Proteome of whole brain from wild-type rats (rows 1–255 of 8181)

Brains were taken from wild-type rats that served as controls for LRRK2 G2019S transgenic animals. Tissue lysates were analysed by label-free data-independent mass spectrometry. LRRK2 mutations are the most common genetic cause of Parkinson's disease.

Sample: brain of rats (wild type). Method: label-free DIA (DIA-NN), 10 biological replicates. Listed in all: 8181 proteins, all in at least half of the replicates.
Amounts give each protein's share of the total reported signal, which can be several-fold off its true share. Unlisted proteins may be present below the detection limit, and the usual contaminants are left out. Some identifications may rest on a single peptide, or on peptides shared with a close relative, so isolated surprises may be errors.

* Myelin basic protein (Mbp) [P02688]; 4.6%
* Tubulin beta-5 chain (Tubb5) [P69897]; 3.5%
* Actin, cytoplasmic 1 (Actb/Actg1) [P60711]; 3%
* Myelin proteolipid protein (Plp1) [P60203]; 2.4%
* Glyceraldehyde-3-phosphate dehydrogenase (Gapdh) [P04797]; 1.3%
* Sodium/potassium-transporting ATPase subunit alpha-2 (Atp1a2) [P06686]; 1.2%
* Tubulin alpha-1A chain (Tuba1a) [P68370]; 1.1%
* Tubulin alpha-4A chain (Tuba4a) [Q5XIF6]; 1.1%
* Histone H4 (H4c2) [P62804]; 0.94%
* ATP synthase F(1) complex catalytic subunit beta, mitochondrial (Atp5f1b) [P10719]; 0.91%
* Histone H2B type 1 (Q00715); 0.86%
* Calmodulin-1 (Calm1/Calm2/Calm3) [P0DP29]; 0.81%
* H2afx [D3ZXP3]; 0.78%
* Thy-1 membrane glycoprotein (Thy1) [P01830]; 0.75%
* Ubiquitin-ribosomal protein eS31 fusion protein (Rps27a) [P62982]; 0.75%
* Fructose-bisphosphate aldolase A (Aldoa) [P05065]; 0.73%
* Heat shock cognate 71 kDa protein (Hspa8) [P63018]; 0.63%
* Sodium/potassium-transporting ATPase subunit beta-1 (Atp1b1) [P07340]; 0.62%
* Dihydropyrimidinase-related protein 2 (Dpysl2) [P47942]; 0.62%
* ADP/ATP translocase 2 (Slc25a5) [Q09073]; 0.58%
* Creatine kinase B-type (Ckb) [P07335]; 0.57%
* Protein S100-B (S100b) [P04631]; 0.57%
* 14-3-3 protein theta (Ywhaq) [P68255]; 0.54%
* Peptidyl-prolyl cis-trans isomerase A (Ppia) [P10111]; 0.51%
* Neurofilament light polypeptide (Nefl) [P19527]; 0.49%
* 2',3'-cyclic-nucleotide 3'-phosphodiesterase (Cnp) [P13233]; 0.47%
* 14-3-3 protein epsilon (Ywhae) [P62260]; 0.46%
* Triosephosphate isomerase (Tpi1) [P48500]; 0.44%
* Synapsin-1 (Syn1) [P09951]; 0.44%
* Tubulin beta-3 chain (Tubb3) [Q4QRB4]; 0.41%
* Malate dehydrogenase, mitochondrial (Mdh2) [P04636]; 0.41%
* Endoplasmic reticulum chaperone BiP (Hspa5) [P06761]; 0.4%
* ADP/ATP translocase 1 (Slc25a4) [Q05962]; 0.39%
* Calcium/calmodulin-dependent protein kinase type II subunit gamma (Camk2g) [P11730]; 0.39%
* Brain acid soluble protein 1 (Basp1) [Q05175]; 0.38%
* Guanine nucleotide-binding protein G(o) subunit alpha (Gnao1) [P59215]; 0.37%
* ATP synthase F(1) complex subunit alpha, mitochondrial (Atp5f1a) [P15999]; 0.36%
* Beta-synuclein (Sncb) [Q63754]; 0.36%
* Purine nucleoside phosphorylase (Pnp) [P85973]; 0.35%
* 14-3-3 protein zeta/delta (Ywhaz) [P63102]; 0.35%
* Alpha-internexin (Ina) [P23565]; 0.35%
* 14-3-3 protein gamma (Ywhag) [P61983]; 0.32%
* Cox6b1 [D3ZD09]; 0.32%
* Alpha-enolase (Eno1) [P04764]; 0.31%
* Cytochrome c oxidase subunit 2 (Mt-co2) [P00406]; 0.29%
* Tubulin beta-2A chain (Tubb2a) [P85108]; 0.29%
* Alpha-synuclein (Snca) [P37377]; 0.29%
* Aconitate hydratase, mitochondrial (Aco2) [Q9ER34]; 0.28%
* Malate dehydrogenase, cytoplasmic (Mdh1) [O88989]; 0.28%
* Heat shock-related 70 kDa protein 2 (Hspa2) [P14659]; 0.27%
* Sodium/potassium-transporting ATPase subunit alpha-3 (Atp1a3) [P06687]; 0.27%
* Synapsin-2 (Syn2) [Q63537]; 0.27%
* Excitatory amino acid transporter 2 (Slc1a2) [P31596]; 0.27%
* Heat shock protein HSP 90-alpha (Hsp90aa1) [P82995]; 0.26%
* Catenin alpha-2 (Ctnna2) [D4A6H8]; 0.26%
* Sodium/potassium-transporting ATPase subunit alpha-1 (Atp1a1) [P06685]; 0.25%
* Clathrin heavy chain (Cltc) [F1M779]; 0.25%
* Phosphoglycerate kinase 1 (Pgk1) [P16617]; 0.25%
* Cytochrome c oxidase subunit 4 isoform 1, mitochondrial (Cox4i1) [P10888]; 0.24%
* Neuromodulin (Gap43) [P07936]; 0.24%
* Aspartate aminotransferase, cytoplasmic (Got1) [P13221]; 0.24%
* Ubiquitin carboxyl-terminal hydrolase isozyme L1 (Uchl1) [Q00981]; 0.24%
* Creatine kinase U-type, mitochondrial (Ckmt1) [Q5BJT9]; 0.24%
* Glial fibrillary acidic protein (Gfap) [P47819]; 0.24%
* Glutamine synthetase (Glul) [P09606]; 0.23%
* Hemoglobin subunit alpha-1/2 (Hba1) [P01946]; 0.23%
* Glutamate dehydrogenase 1, mitochondrial (Glud1) [P10860]; 0.23%
* Cofilin-1 (Cfl1) [P45592]; 0.23%
* Complexin-1 (Cplx1) [P63041]; 0.23%
* Guanine nucleotide-binding protein G(I)/G(S)/G(T) subunit beta-1 (Gnb1) [P54311]; 0.23%
* Histone H3.3 (H3-3b) [P84245]; 0.22%
* L-lactate dehydrogenase B chain (Ldhb) [P42123]; 0.21%
* Gamma-enolase (Eno2) [P07323]; 0.2%
* Syntaxin-binding protein 1 (Stxbp1) [P61765]; 0.2%
* Timm29 [D3ZEG8]; 0.2%
* Excitatory amino acid transporter 1 (Slc1a3) [P24942]; 0.2%
* Phosphoglycerate mutase 1 (Pgam1) [P25113]; 0.2%
* Neurofilament medium polypeptide (Nefm) [P12839]; 0.19%
* Tubulin polymerization-promoting protein (Tppp) [D3ZQL7]; 0.19%
* ATPase H+ transporting V1 subunit E1 (Atp6v1e1) [G3V7L8]; 0.18%
* Macrophage migration inhibitory factor (Mif) [P30904]; 0.18%
* Hemoglobin subunit beta-2 (P11517); 0.18%
* Synaptosomal-associated protein 25 (Snap25) [P60881]; 0.18%
* Spectrin alpha chain, non-erythrocytic 1 (Sptan1) [A0A0G2K1Y8]; 0.18%
* Vesicle-fusing ATPase (Nsf) [Q9QUL6]; 0.18%
* Transportin 3 (Tnpo3) [D4AAM0]; 0.17%
* Dynamin-1 (Dnm1) [P21575]; 0.17%
* Hippocalcin-like protein 1 (Hpcal1) [P62749]; 0.17%
* Aspartate aminotransferase, mitochondrial (Got2) [P00507]; 0.16%
* Tubulin beta-4B chain (Tubb4b) [Q6P9T8]; 0.16%
* Nucleoside diphosphate kinase B (Nme2) [P19804]; 0.16%
* Dihydrolipoyllysine-residue acetyltransferase component of pyruvate dehydrogenase complex, mitochondrial (Dlat) [P08461]; 0.16%
* Cytochrome c oxidase subunit 5A, mitochondrial (Cox5a) [P11240]; 0.16%
* Citrate synthase (Cs) [G3V936]; 0.16%
* Myristoylated alanine-rich C-kinase substrate (Marcks) [P30009]; 0.16%
* Elongation factor 1-alpha 2 (Eef1a2) [P62632]; 0.16%
* Fructose-bisphosphate aldolase C (Aldoc) [P09117]; 0.15%
* Neural cell adhesion molecule 1 (Ncam1) [A0A0G2K0M8]; 0.15%
* ATP synthase F(0) complex subunit f, mitochondrial (Atp5mf) [D3ZAF6]; 0.15%
* Ndufa4 [B2RZD6]; 0.15%
* Synaptophysin (Syp) [P07825]; 0.15%
* SH3 domain-binding glutamic acid-rich-like protein 3 (Sh3bgrl3) [B2RZ27]; 0.15%
* Neuronal membrane glycoprotein M6-a (Gpm6a) [Q812E9]; 0.14%
* Superoxide dismutase [Cu-Zn] (Sod1) [P07632]; 0.14%
* Non-selective voltage-gated ion channel VDAC1 (Vdac1) [Q9Z2L0]; 0.14%
* Parvalbumin alpha (Pvalb) [P02625]; 0.14%
* Carbonic anhydrase 2 (Ca2) [P27139]; 0.14%
* CCM2 scaffold protein (Ccm2) [A0A0G2JZF5]; 0.14%
* Protein NDRG2 (Ndrg2) [Q8VBU2]; 0.14%
* Phosphatidylethanolamine-binding protein 1 (Pebp1) [P31044]; 0.14%
* Tubulin alpha-8 chain (Tuba8) [Q6AY56]; 0.13%
* Protein kinase C and casein kinase substrate in neurons protein 1 (Pacsin1) [Q9Z0W5]; 0.13%
* Sodium/potassium-transporting ATPase subunit beta-2 (Atp1b2) [P13638]; 0.13%
* ATP synthase peripheral stalk subunit d, mitochondrial (Atp5pd) [P31399]; 0.13%
* Histone H1.5 (H1-5) [D3ZBN0]; 0.13%
* Cytochrome c oxidase subunit 6C-2 (Cox6c2) [P11951]; 0.13%
* Myelin-oligodendrocyte glycoprotein (Mog) [Q63345]; 0.13%
* Syntaxin-1B (Stx1b) [P61265]; 0.13%
* Cytochrome c oxidase subunit 5B, mitochondrial (Cox5b) [P12075]; 0.13%
* Heat shock protein HSP 90-beta (Hsp90ab1) [P34058]; 0.13%
* Ppp3r1 [A0A0H2UHV6]; 0.13%
* 60 kDa heat shock protein, mitochondrial (Hspd1) [P63039]; 0.13%
* Protein phosphatase 3 catalytic subunit alpha (Ppp3ca) [P63329]; 0.13%
* Acyl-CoA-binding protein (Dbi) [P11030]; 0.13%
* Cytochrome c, somatic (Cycs) [P62898]; 0.12%
* Dihydropyrimidinase-related protein 1 (Crmp1) [Q62950]; 0.12%
* Vesicular glutamate transporter 1 (Slc17a7) [Q62634]; 0.12%
* Glucose-6-phosphate isomerase (Gpi) [Q6P6V0]; 0.12%
* ADP-ribosylation factor 5 (Arf5) [P84083]; 0.12%
* Hemoglobin subunit beta-1 (Hbb) [P02091]; 0.12%
* Rab GDP dissociation inhibitor beta (Gdi2) [P50399]; 0.12%
* Peroxiredoxin-6 (Prdx6) [O35244]; 0.12%
* Reticulon-3 (Rtn3) [Q6RJR6]; 0.11%
* Calcium/calmodulin-dependent protein kinase II alpha (Camk2a) [F1LZG4]; 0.11%
* Clathrin light chain A (Clta) [P08081]; 0.11%
* Cep192 [D4A3X0]; 0.11%
* V-type proton ATPase catalytic subunit A (Atp6v1a) [D4A133]; 0.11%
* Dynein axonemal heavy chain 1 (Dnah1) [Q63164]; 0.11%
* Calreticulin (Calr) [P18418]; 0.11%
* Endophilin-A1 (Sh3gl2) [O35179]; 0.11%
* Pyruvate dehydrogenase E1 component subunit alpha, somatic form, mitochondrial (Pdha1) [P26284]; 0.11%
* V-type proton ATPase subunit B, brain isoform (Atp6v1b2) [P62815]; 0.11%
* Rab GDP dissociation inhibitor alpha (Gdi1) [P50398]; 0.11%
* Hexokinase-1 (Hk1) [P05708]; 0.1%
* Neurofilament heavy chain (Nefh) [F1LRZ7]; 0.1%
* Electrogenic aspartate/glutamate antiporter SLC25A12, mitochondrial (Slc25a12) [F1LX07]; 0.1%
* ATP synthase F(1) complex subunit gamma, mitochondrial (Atp5f1c) [P35435]; 0.1%
* Adenosine 5'-monophosphoramidase HINT1 (Hint1) [P62959]; 0.1%
* Cytochrome c-1 (Cyc1) [D3ZFQ8]; 0.1%
* Lactoylglutathione lyase (Glo1) [Q6P7Q4]; 0.1%
* Microtubule-associated protein 1B (Map1b) [P15205]; 0.1%
* Peptidyl-prolyl cis-trans isomerase FKBP1A (Fkbp1a) [Q62658]; 0.099%
* AP-2 complex subunit mu (Ap2m1) [P84092]; 0.098%
* Elongation factor 1-alpha 1 (Eef1a1) [P62630]; 0.098%
* D-dopachrome decarboxylase (Ddt) [P80254]; 0.098%
* Actin, beta-like 2 (Actbl2) [D3ZRN3]; 0.097%
* Visinin-like protein 1 (Vsnl1) [P62762]; 0.096%
* V-type proton ATPase subunit (Atp6v0d1) [Q5M7T6]; 0.096%
* Contactin-3 (Cntn3) [Q62682]; 0.096%
* Dynein light chain 1, cytoplasmic (Dynll1) [P63170]; 0.096%
* Cell cycle exit and neuronal differentiation protein 1 (Cend1) [Q5FVI4]; 0.096%
* CDGSH iron-sulfur domain-containing protein 1 (Cisd1) [B0K020]; 0.095%
* Spectrin beta chain (Sptbn2) [F1MA36]; 0.094%
* Cytochrome b-c1 complex subunit 2, mitochondrial (Uqcrc2) [P32551]; 0.094%
* Myelin-associated glycoprotein (Mag) [P07722]; 0.093%
* Solute carrier family 25 member 3 (Slc25a3) [P16036]; 0.093%
* Glutathione S-transferase P (Gstp1) [P04906]; 0.092%
* Superoxide dismutase [Mn], mitochondrial (Sod2) [P07895]; 0.092%
* Kinesin-1 heavy chain (Kif5b) [Q2PQA9]; 0.091%
* Peroxiredoxin-5 (Prdx5) [A0A0G2JSS8]; 0.091%
* Microtubule-associated protein (Mapt) [D3ZKD9]; 0.091%
* Isocitrate dehydrogenase [NAD] subunit alpha, mitochondrial (Idh3a) [Q99NA5]; 0.09%
* S-phase kinase-associated protein 1 (Skp1) [Q6PEC4]; 0.089%
* Basp1 [A0A0G2K1L8]; 0.089%
* Spectrin beta chain (Sptbn1) [G3V6S0]; 0.088%
* calcium/calmodulin-dependent protein kinase (Camk2b) [F1LUE2]; 0.088%
* Aquaporin-4 (Aqp4) [A0A0G2K336]; 0.088%
* Ras-related protein Rab-3C (Rab3c) [P62824]; 0.087%
* Heterogeneous nuclear ribonucleoprotein A3 (Hnrnpa3) [Q6URK4]; 0.086%
* Reticulon-1 (Rtn1) [Q64548]; 0.084%
* Ferritin (Fth1) [Q66HI5]; 0.082%
* Stathmin (Stmn1) [P13668]; 0.082%
* Non-selective voltage-gated ion channel VDAC2 (Vdac2) [P81155]; 0.082%
* 10 kDa heat shock protein, mitochondrial (Hspe1) [P26772]; 0.082%
* Peroxiredoxin-1 (Prdx1) [Q63716]; 0.081%
* Isocitrate dehydrogenase [NAD] subunit beta, mitochondrial (Idh3B) [Q68FX0]; 0.08%
* NAD-dependent protein deacetylase sirtuin-2 (Sirt2) [Q5RJQ4]; 0.079%
* Platelet-activating factor acetylhydrolase IB subunit alpha2 (Pafah1b2) [O35264]; 0.079%
* Ras-related protein Rab-8A (Rab8a) [P35280]; 0.079%
* Peroxiredoxin-2 (Prdx2) [A0A0G2JSH9]; 0.079%
* Mitochondrial glutamate carrier 1 (Slc25a22) [A0A0G2K5L2]; 0.078%
* L-lactate dehydrogenase A chain (Ldha) [P04642]; 0.078%
* Sodium- and chloride-dependent GABA transporter 3 (Slc6a11) [P31647]; 0.078%
* High mobility group protein B1 (Hmgb1) [P63159]; 0.077%
* Synaptotagmin-1 (Syt1) [P21707]; 0.077%
* 4-aminobutyrate aminotransferase, mitochondrial (Abat) [P50554]; 0.077%
* Calmodulin regulator protein PCP4 (Pcp4) [P63055]; 0.077%
* Dihydropyrimidinase-related protein 4 (Dpysl4) [Q62951]; 0.077%
* Septin-11 (Septin11) [B3GNI6]; 0.077%
* Neuroplastin (Nptn) [P97546]; 0.076%
* Cytochrome b-c1 complex subunit 8 (Uqcrq) [Q7TQ16]; 0.076%
* Tyrosine-protein phosphatase non-receptor type substrate 1 (Sirpa) [P97710]; 0.075%
* Septin-7 (Septin7) [Q9WVC0]; 0.075%
* Eukaryotic translation initiation factor 5A-1 (Eif5a) [Q3T1J1]; 0.074%
* Fascin (Fscn1) [P85845]; 0.074%
* Apolipoprotein E (Apoe) [P02650]; 0.074%
* Dihydrolipoyl dehydrogenase, mitochondrial (Dld) [Q6P6R2]; 0.074%
* Translationally-controlled tumor protein (Tpt1) [P63029]; 0.074%
* Ndufc2 [Q5PQZ9]; 0.072%
* Parkinson disease protein 7 homolog (Park7) [O88767]; 0.071%
* Prosaposin (Psap) [P10960]; 0.071%
* 14-3-3 protein beta/alpha (Ywhab) [P35213]; 0.071%
* Heterogeneous nuclear ribonucleoproteins A2/B1 (Hnrnpa2b1) [A7VJC2]; 0.071%
* DnaJ homolog subfamily C member 5 (Dnajc5) [P60905]; 0.07%
* Microtubule-associated protein (Map2) [F1LNK0]; 0.07%
* Neurochondrin (Ncdn) [O35095]; 0.07%
* Succinate--CoA ligase [ADP/GDP-forming] subunit alpha, mitochondrial (Suclg1) [P13086]; 0.069%
* Glycogen phosphorylase, brain form (Pygb) [P53534]; 0.069%
* Syntaxin-1A (Stx1a) [P32851]; 0.069%
* 14-3-3 protein eta (Ywhah) [P68511]; 0.068%
* AP-2 complex subunit alpha (Ap2a1) [D3ZUY8]; 0.068%
* Complexin-2 (Cplx2) [P84087]; 0.068%
* Ntm [G3V964]; 0.068%
* Adenylate kinase isoenzyme 1 (Ak1) [P39069]; 0.067%
* Thioredoxin (Txn) [P11232]; 0.065%
* Myc box-dependent-interacting protein 1 (Bin1) [O08839]; 0.064%
* Astrocytic phosphoprotein PEA-15 (Pea15) [Q5U318]; 0.064%
* NADH dehydrogenase [ubiquinone] 1 alpha subcomplex subunit 10, mitochondrial (Ndufa10) [Q561S0]; 0.062%
* Dynamin-3 (Dnm3) [Q08877]; 0.062%
* F-actin-capping protein subunit alpha-2 (Capza2) [Q3T1K5]; 0.062%
* Limbic system-associated membrane protein (Lsamp) [Q62813]; 0.062%
* Endoplasmic reticulum transmembrane helix translocase (Atp13a1) [G3V7I3]; 0.062%
* Heterogeneous nuclear ribonucleoprotein K (Hnrnpk) [P61980]; 0.061%
* Dihydrolipoyllysine-residue succinyltransferase component of 2-oxoglutarate dehydrogenase complex, mitochondrial (Dlst) [G3V6P2]; 0.061%
* AP-2 complex subunit sigma (Ap2s1) [P62744]; 0.061%
* Tnr [A0A096MJE6]; 0.061%
* Cytoplasmic dynein 1 heavy chain 1 (Dync1h1) [P38650]; 0.061%
* Mitochondrial glutamate carrier 2 (Slc25a18) [Q505J6]; 0.06%
* AP-2 complex subunit beta (Ap2b1) [P62944]; 0.06%
* Gamma-soluble NSF attachment protein (Napg) [A0A0G2K350]; 0.06%
* ATP-dependent 6-phosphofructokinase, muscle type (Pfkm) [P47858]; 0.06%
* Lymphocyte antigen 6H (Ly6h) [F1LNW6]; 0.059%
* Reticulon-4 receptor (Rtn4r) [Q99M75]; 0.059%
* Dynamin-1-like protein (Dnm1l) [O35303]; 0.059%
* Contactin-1 (Cntn1) [Q63198]; 0.059%
* Synapsin-3 (Syn3) [O70441]; 0.059%
* Calretinin (Calb2) [P47728]; 0.059%
* ProSAAS (Pcsk1n) [Q9QXU9]; 0.059%
* ES1 protein homolog, mitochondrial (P56571); 0.059%
* Microtubule-associated protein 6 (Map6) [Q63560]; 0.058%
* Peroxiredoxin-4 (Prdx4) [Q9Z0V5]; 0.058%
* Histone H1.1 (H1-1) [D4A3K5]; 0.058%
* Vesicle-associated membrane protein 2 (Vamp2) [P63045]; 0.058%
* Gap junction alpha-1 protein (Gja1) [P08050]; 0.058%
* Pyruvate dehydrogenase E1 component subunit beta, mitochondrial (Pdhb) [P49432]; 0.057%

Myelin basic protein ranks highest and proteolipid protein is fourth, so white matter is well represented, alongside abundant tubulins, neurofilament light chain, alpha-internexin and synapsin-1. Alpha- and beta-synuclein are both among the most abundant proteins, which fits their concentration in presynaptic terminals.